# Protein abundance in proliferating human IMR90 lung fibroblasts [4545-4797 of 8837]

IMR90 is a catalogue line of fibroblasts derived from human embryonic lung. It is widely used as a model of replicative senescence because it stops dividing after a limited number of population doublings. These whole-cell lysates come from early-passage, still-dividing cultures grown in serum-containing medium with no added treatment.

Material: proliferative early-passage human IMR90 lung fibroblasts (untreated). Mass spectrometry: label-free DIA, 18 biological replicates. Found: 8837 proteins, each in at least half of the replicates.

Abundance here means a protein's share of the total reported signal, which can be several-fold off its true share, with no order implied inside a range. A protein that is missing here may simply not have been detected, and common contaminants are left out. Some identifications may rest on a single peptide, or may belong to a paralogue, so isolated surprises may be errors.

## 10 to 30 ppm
gene	accession	protein name
ACBD6	Q9BR61	Acyl-CoA-binding domain-containing protein 6
ACTB	P60709	Actin, cytoplasmic 1
ADAM15	Q13444	Disintegrin and metalloproteinase domain-containing protein 15
ADGRE5	P48960	Adhesion G protein-coupled receptor E5
AKAP9	Q99996	A-kinase anchor protein 9
ALG6	Q9Y672	Dolichyl pyrophosphate Man9GlcNAc2 alpha-1,3-glucosyltransferase
ALKBH5	Q6P6C2	RNA demethylase ALKBH5
AMIGO2	Q86SJ2	Amphoterin-induced protein 2
AMOTL2	Q9Y2J4	Angiomotin-like protein 2
ANAPC2	Q9UJX6	Anaphase-promoting complex subunit 2
ANAPC5	Q9UJX4	Anaphase-promoting complex subunit 5
ANKS1A	Q92625	Ankyrin repeat and SAM domain-containing protein 1A
ARHGEF11	O15085	Rho guanine nucleotide exchange factor 11
ARIH2	O95376	E3 ubiquitin-protein ligase ARIH2
ARL6	Q9H0F7	ADP-ribosylation factor-like protein 6
ARMH3	Q5T2E6	Armadillo-like helical domain-containing protein 3
ARSK	Q6UWY0	Arylsulfatase K
ASH2L	Q9UBL3	Set1/Ash2 histone methyltransferase complex subunit ASH2
ATG9A	Q7Z3C6	Autophagy-related protein 9A
ATP13A3	Q9H7F0	Polyamine-transporting ATPase 13A3
ATP9A	O75110	Probable phospholipid-transporting ATPase IIA
BCR	P11274	Breakpoint cluster region protein
BET1	O15155	BET1 homolog
BIRC2	Q13490	Baculoviral IAP repeat-containing protein 2
BLOC1S1	P78537	Biogenesis of lysosome-related organelles complex 1 subunit 1
BMP2K	Q9NSY1	BMP-2-inducible protein kinase
BOD1L1	Q8NFC6	Biorientation of chromosomes in cell division protein 1-like 1
BTAF1	O14981	TATA-binding protein-associated factor 172
BUD23	O43709	18S rRNA (guanine-N(7))-methyltransferase
C2orf76	Q3KRA6	UPF0538 protein C2orf76
C5orf22	Q49AR2	UPF0489 protein C5orf22
CAMK4	Q16566	Calcium/calmodulin-dependent protein kinase type IV
CARNMT1	Q8N4J0	Carnosine N-methyltransferase
CCDC51	Q96ER9	Mitochondrial potassium channel
CCDC9B	Q6ZUT6	Coiled-coil domain-containing protein 9B
CCNA2	P20248	Cyclin-A2
CCNB2	O95067	G2/mitotic-specific cyclin-B2
CDC40	O60508	Pre-mRNA-processing factor 17
CDC42BPA	Q5VT25	Serine/threonine-protein kinase MRCK alpha
CDH13	P55290	Cadherin-13
CENPM	Q9NSP4	Centromere protein M
CHCHD2	Q9Y6H1	Coiled-coil-helix-coiled-coil-helix domain-containing protein 2
CHD3	Q12873	Chromodomain-helicase-DNA-binding protein 3
CHRAC1	Q9NRG0	Chromatin accessibility complex protein 1
CMTM3	Q96MX0	CKLF-like MARVEL transmembrane domain-containing protein 3
CNBP	P62633	CCHC-type zinc finger nucleic acid binding protein
COG3	Q96JB2	Conserved oligomeric Golgi complex subunit 3
COL16A1	Q07092	Collagen alpha-1(XVI) chain
COPZ2	Q9P299	Coatomer subunit zeta-2
CWC27	Q6UX04	Spliceosome-associated protein CWC27 homolog
DAXX	Q9UER7	Death domain-associated protein 6
DCUN1D3	Q8IWE4	DCN1-like protein 3
DHX8	Q14562	ATP-dependent RNA helicase DHX8
DICER1	Q9UPY3	Endoribonuclease Dicer
DIPK2A	Q8NDZ4	Divergent protein kinase domain 2A
DNAJB14	Q8TBM8	DnaJ homolog subfamily B member 14
DSE	Q9UL01	Dermatan-sulfate epimerase
DUS2	Q9NX74	tRNA-dihydrouridine(20) synthase [NAD(P)+]-like
DVL3	Q92997	Segment polarity protein dishevelled homolog DVL-3
DYM	Q7RTS9	Dymeclin
EAPP	Q56P03	E2F-associated phosphoprotein
ECSIT	Q9BQ95	Evolutionarily conserved signaling intermediate in Toll pathway, mitochondrial
EFR3A	Q14156	Protein EFR3 homolog A
EIF3C	Q99613	Eukaryotic translation initiation factor 3 subunit C
EML1	O00423	Echinoderm microtubule-associated protein-like 1
ERCC4	Q92889	DNA repair endonuclease XPF
EXOC6	Q8TAG9	Exocyst complex component 6
FADS1	O60427	Acyl-CoA (8-3)-desaturase
FADS3	Q9Y5Q0	Fatty acid desaturase 3
FCHO2	Q0JRZ9	F-BAR domain only protein 2
FDX1	P10109	Adrenodoxin, mitochondrial
FLYWCH2	Q96CP2	FLYWCH family member 2
FOSL2	P15408	Fos-related antigen 2
FTSJ1	Q9UET6	tRNA (cytidine(32)/guanosine(34)-2'-O)-methyltransferase
FUT11	Q495W5	GDP-fucose protein O-fucosyltransferase 4
GABPA	Q06546	GA-binding protein alpha chain
GFAP	P14136	Glial fibrillary acidic protein
GIGYF1	O75420	GRB10-interacting GYF protein 1
GINS3	Q9BRX5	DNA replication complex GINS protein PSF3
GLA	P06280	Alpha-galactosidase A
GLT8D2	Q9H1C3	Glycosyltransferase 8 domain-containing protein 2
GM2A	P17900	Ganglioside GM2 activator
GNA12	Q03113	Guanine nucleotide-binding protein subunit alpha-12
GOLM1	Q8NBJ4	Golgi membrane protein 1
GOLPH3L	Q9H4A5	Golgi phosphoprotein 3-like
GPATCH4	Q5T3I0	G patch domain-containing protein 4
GPR108	Q9NPR9	Protein GPR108
GRPEL2	Q8TAA5	GrpE protein homolog 2, mitochondrial
GTF2E2	P29084	Transcription initiation factor IIE subunit beta
GTF2H4	Q92759	General transcription factor IIH subunit 4
GTF3C4	Q9UKN8	General transcription factor 3C polypeptide 4
GUSB	P08236	Beta-glucuronidase
HLTF	Q14527	Helicase-like transcription factor
HTRA1	Q92743	Serine protease HTRA1
IGFBP4	P22692	Insulin-like growth factor-binding protein 4
IGFBP5	P24593	Insulin-like growth factor-binding protein 5
ING5	Q8WYH8	Inhibitor of growth protein 5
INTS10	Q9NVR2	Integrator complex subunit 10
INTS4	Q96HW7	Integrator complex subunit 4
IRS2	Q9Y4H2	Insulin receptor substrate 2
ISCA2	Q86U28	Iron-sulfur cluster assembly 2 homolog, mitochondrial
ITFG1	Q8TB96	T-cell immunomodulatory protein
JCAD	Q9P266	Junctional cadherin 5-associated protein
KCNK2	O95069	Potassium channel subfamily K member 2
KCTD9	Q7L273	BTB/POZ domain-containing protein KCTD9
KLHL22	Q53GT1	Kelch-like protein 22
KNSTRN	Q9Y448	Small kinetochore-associated protein
LPGAT1	Q92604	Acyl-CoA:lysophosphatidylglycerol acyltransferase 1
LRP12	Q9Y561	Low-density lipoprotein receptor-related protein 12
LRRC14	Q15048	Leucine-rich repeat-containing protein 14
LRSAM1	Q6UWE0	E3 ubiquitin-protein ligase LRSAM1
MAEA	Q7L5Y9	E3 ubiquitin-protein transferase MAEA
MANBA	O00462	Beta-mannosidase
MAP3K5	Q99683	Mitogen-activated protein kinase kinase kinase 5
MAP3K7	O43318	Mitogen-activated protein kinase kinase kinase 7
MAP4K2	Q12851	Mitogen-activated protein kinase kinase kinase kinase 2
MARK3	P27448	MAP/microtubule affinity-regulating kinase 3
MCCC2	Q9HCC0	Methylcrotonoyl-CoA carboxylase beta chain, mitochondrial
MCRIP1	C9JLW8	Mapk-regulated corepressor-interacting protein 1
METTL14	Q9HCE5	N(6)-adenosine-methyltransferase non-catalytic subunit METTL14
METTL2B	Q6P1Q9	tRNA N(3)-cytidine methyltransferase METTL2B
METTL3	Q86U44	N(6)-adenosine-methyltransferase catalytic subunit METTL3
MGMT	P16455	Methylated-DNA--protein-cysteine methyltransferase
MICU2	Q8IYU8	Calcium uptake protein 2, mitochondrial
MLLT1	Q03111	Protein ENL
MMP2	P08253	72 kDa type IV collagenase
MPHOSPH8	Q99549	M-phase phosphoprotein 8
MRPS12	O15235	Small ribosomal subunit protein uS12m
MRPS26	Q9BYN8	Small ribosomal subunit protein mS26
MTA3	Q9BTC8	Metastasis-associated protein MTA3
MTG1	Q9BT17	Mitochondrial ribosome-associated GTPase 1
MTMR12	Q9C0I1	Myotubularin-related protein 12
MTRES1	Q9P0P8	Mitochondrial transcription rescue factor 1
NAAA	Q02083	N-acylethanolamine-hydrolyzing acid amidase
NADSYN1	Q6IA69	Glutamine-dependent NAD(+) synthetase
NAF1	Q96HR8	H/ACA ribonucleoprotein complex non-core subunit NAF1
NAV1	Q8NEY1	Neuron navigator 1
NCKIPSD	Q9NZQ3	NCK-interacting protein with SH3 domain
NDOR1	Q9UHB4	NADPH-dependent diflavin oxidoreductase 1
NDST1	P52848	Bifunctional heparan sulfate N-deacetylase/N-sulfotransferase 1
NDUFA7	O95182	NADH dehydrogenase [ubiquinone] 1 alpha subcomplex subunit 7
NEDD1	Q8NHV4	Protein NEDD1
NEDD4L	Q96PU5	E3 ubiquitin-protein ligase NEDD4-like
NEPRO	Q6NW34	Nucleolus and neural progenitor protein
NHEJ1	Q9H9Q4	Non-homologous end-joining factor 1
NMRAL1	Q9HBL8	NmrA-like family domain-containing protein 1
NOL8	Q76FK4	Nucleolar protein 8
NOTCH3	Q9UM47	Neurogenic locus notch homolog protein 3
NPEPL1	Q8NDH3	Probable aminopeptidase NPEPL1
NSD1	Q96L73	Histone-lysine N-methyltransferase, H3 lysine-36 specific
NUB1	Q9Y5A7	NEDD8 ultimate buster 1
NUDT19	A8MXV4	Acyl-coenzyme A diphosphatase NUDT19
NUDT3	O95989	Diphosphoinositol polyphosphate phosphohydrolase 1
NUP42	O15504	Nucleoporin NUP42
PAIP2	Q9BPZ3	Polyadenylate-binding protein-interacting protein 2
PARVB	Q9HBI1	Beta-parvin
PFKFB4	Q16877	6-phosphofructo-2-kinase/fructose-2,6-bisphosphatase 4
PGAP4	Q9BRR3	GPI-N-acetylgalactosamine transferase PGAP4
PGGT1B	P53609	Geranylgeranyl transferase type-1 subunit beta
PHACTR4	Q8IZ21	Phosphatase and actin regulator 4
PIGG	Q5H8A4	GPI ethanolamine phosphate transferase 2, catalytic subunit
PIP4P1	Q86T03	Type 1 phosphatidylinositol 4,5-bisphosphate 4-phosphatase
PLCD1	P51178	1-phosphatidylinositol 4,5-bisphosphate phosphodiesterase delta-1
PLEKHA2	Q9HB19	Pleckstrin homology domain-containing family A member 2
PLEKHM2	Q8IWE5	Pleckstrin homology domain-containing family M member 2
PLSCR1	O15162	Phospholipid scramblase 1
PLXND1	Q9Y4D7	Plexin-D1
POLD3	Q15054	DNA polymerase delta subunit 3
POP4	O95707	Ribonuclease P protein subunit p29
PPM1B	O75688	Protein phosphatase 1B
PRIM1	P49642	DNA primase small subunit
PRMT3	O60678	Protein arginine N-methyltransferase 3
PROS1	P07225	Vitamin K-dependent protein S
PRRX1	P54821	Paired mesoderm homeobox protein 1
PRXL2B	Q8TBF2	Prostamide/prostaglandin F synthase
PSTPIP2	Q9H939	Proline-serine-threonine phosphatase-interacting protein 2
PTPN13	Q12923	Tyrosine-protein phosphatase non-receptor type 13
PTX3	P26022	Pentraxin-related protein PTX3
RABGAP1L	RABGAP1L	
RAD18	Q9NS91	E3 ubiquitin-protein ligase RAD18
RAD54L2	Q9Y4B4	Helicase ARIP4
RBBP9	O75884	Serine hydrolase RBBP9
RBCK1	Q9BYM8	RanBP-type and C3HC4-type zinc finger-containing protein 1
RBM5	P52756	RNA-binding protein 5
REXO4	Q9GZR2	RNA exonuclease 4
RGP1	Q92546	RAB6A-GEF complex partner protein 2
RNASEH2C	Q8TDP1	Ribonuclease H2 subunit C
RSF1	Q96T23	Remodeling and spacing factor 1
S100A9	P06702	Protein S100-A9
SAP30	O75446	Histone deacetylase complex subunit SAP30
SCAF8	Q9UPN6	SR-related and CTD-associated factor 8
SDC1	P18827	Syndecan-1
SEC14L1	Q92503	SEC14-like protein 1
SEC14L2	O76054	SEC14-like protein 2
SELENON	Q9NZV5	Selenoprotein N
SH2B1	Q9NRF2	SH2B adapter protein 1
SH3RF1	Q7Z6J0	E3 ubiquitin-protein ligase SH3RF1
SHKBP1	Q8TBC3	SH3KBP1-binding protein 1
SKI	P12755	Ski oncogene
SLC1A4	P43007	Neutral amino acid transporter A
SLC22A18	SLC22A18	
SLC2A10	O95528	Solute carrier family 2, facilitated glucose transporter member 10
SLC30A5	Q8TAD4	Proton-coupled zinc antiporter SLC30A5
SLC7A2	P52569	Cationic amino acid transporter 2
SLU7	O95391	Pre-mRNA-splicing factor SLU7
ST3GAL1	Q11201	CMP-N-acetylneuraminate-beta-galactosamide-alpha-2,3-sialyltransferase 1
STIM2	Q9P246	Stromal interaction molecule 2
STK3	Q13188	Serine/threonine-protein kinase 3
SUGP1	Q8IWZ8	SURP and G-patch domain-containing protein 1
TAF2	Q6P1X5	Transcription initiation factor TFIID subunit 2
TAGLN3	Q9UI15	Transgelin-3
TAP1	Q03518	Antigen peptide transporter 1
TBC1D10A	Q9BXI6	TBC1 domain family member 10A
TBC1D22A	Q8WUA7	TBC1 domain family member 22A
TBC1D8B	Q0IIM8	TBC1 domain family member 8B
TBP	P20226	TATA-box-binding protein
TEAD4	Q15561	Transcriptional enhancer factor TEF-3
TFE3	P19532	Transcription factor E3
TGFBR2	P37173	TGF-beta receptor type-2
THAP11	Q96EK4	THAP domain-containing protein 11
THNSL1	Q8IYQ7	Threonine synthase-like 1
TIMM13	Q9Y5L4	Mitochondrial import inner membrane translocase subunit Tim13
TMED8	Q6PL24	Protein TMED8
TMEM167B	Q9NRX6	Protein kish-B
TMEM209	Q96SK2	Transmembrane protein 209
TMEM230	Q96A57	Transmembrane protein 230
TMUB1	Q9BVT8	Transmembrane and ubiquitin-like domain-containing protein 1
TNRC6A	Q8NDV7	Trinucleotide repeat-containing gene 6A protein
TPST1	O60507	Protein-tyrosine sulfotransferase 1
TPST2	O60704	Protein-tyrosine sulfotransferase 2
TRAPPC10	P48553	Trafficking protein particle complex subunit 10
TRRAP	Q9Y4A5	Transformation/transcription domain-associated protein
TXNRD2	Q9NNW7	Thioredoxin reductase 2, mitochondrial
UBL7	Q96S82	Ubiquitin-like protein 7
UCKL1	Q9NWZ5	Uridine-cytidine kinase-like 1
UHRF2	Q96PU4	E3 ubiquitin-protein ligase UHRF2
UQCC2	Q9BRT2	Ubiquinol-cytochrome c reductase complex assembly factor 2
USP33	Q8TEY7	Ubiquitin carboxyl-terminal hydrolase 33
UXT	Q9UBK9	Protein UXT
VANGL1	Q8TAA9	Vang-like protein 1
VEZF1	Q14119	Vascular endothelial zinc finger 1
WDFY3	Q8IZQ1	WD repeat and FYVE domain-containing protein 3
WDR33	Q9C0J8	pre-mRNA 3' end processing protein WDR33
WDR41	Q9HAD4	WD repeat-containing protein 41
WIPF1	O43516	WAS/WASL-interacting protein family member 1
XXYLT1	Q8NBI6	Xyloside xylosyltransferase 1
ZDHHC13	Q8IUH4	Palmitoyltransferase ZDHHC13
ZFYVE9	O95405	Zinc finger FYVE domain-containing protein 9
ZNF148	Q9UQR1	Zinc finger protein 148
ZNF185	O15231	Zinc finger protein 185
ZNF787	Q6DD87	Zinc finger protein 787
ZNF830	Q96NB3	Zinc finger protein 830
ZYG11B	Q9C0D3	Protein zyg-11 homolog B